SAOUHSC_00811 (N-acetyltransferase domain-containing protein), Staphylococcus aureus

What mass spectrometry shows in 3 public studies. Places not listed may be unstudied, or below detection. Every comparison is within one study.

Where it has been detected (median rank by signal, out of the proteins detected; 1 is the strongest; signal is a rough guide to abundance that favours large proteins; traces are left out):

- cultured cells: #940 of 1500 (1 study)

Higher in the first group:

- Staphylococcus aureus USA300 JE2 strains grown in Mueller-Hinton broth; monensin-resistant mutant 3 vs susceptible parent strain: 1.4-fold (n=2)

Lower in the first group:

- ciprofloxacin-resistant Staphylococcus aureus (strain NCTC 8325 background); A549 cell infection environment vs TSB medium: 1.8-fold (n=3)